TAR (HIV-1) RNA binding protein 1 (Tarbp1) in Rattus norvegicus

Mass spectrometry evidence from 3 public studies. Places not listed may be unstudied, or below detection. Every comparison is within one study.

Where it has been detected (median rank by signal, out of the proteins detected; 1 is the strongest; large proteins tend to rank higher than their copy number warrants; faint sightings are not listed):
primitive heart tube — #3300 of 7100 (1 study)
heart primordium — #3900 of 7200 (1 study)
NR8383 cells — #3900 of 6000 (1 study)
INS-1E cells — #6000 of 10000 (1 study)

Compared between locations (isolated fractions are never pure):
cytoplasm vs total lysate [Rattus norvegicus INS-1E cells]: 2-fold higher (n=3)